**Homo sapiens Lactotransferrin (W8QEY1)**

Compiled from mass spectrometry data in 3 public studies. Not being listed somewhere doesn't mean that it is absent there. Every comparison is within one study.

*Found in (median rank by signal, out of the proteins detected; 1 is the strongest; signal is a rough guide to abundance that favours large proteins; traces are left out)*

• breast milk [#14 of 460 (1 study)]
• craniopharyngioma [#140 of 5300 (1 study)]
• salivary gland stone [#36 of 260 (1 study)]